DAP, Death associated protein, Equus caballus

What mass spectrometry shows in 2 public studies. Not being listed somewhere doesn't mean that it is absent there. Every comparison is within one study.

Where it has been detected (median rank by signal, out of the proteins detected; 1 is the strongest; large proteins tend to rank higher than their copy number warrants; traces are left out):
deep digital flexor tendon; no. 1600 of 3900 (1 study)
right atrium; no. 1600 of 3000 (1 study)
left atrium; no. 2000 of 3100 (1 study)
superficial digital flexor tendon; no. 2700 of 4600 (1 study)

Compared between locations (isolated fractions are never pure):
Equus caballus | deep digital flexor tendon vs common digital extensor tendon | 2.9x higher (n=19)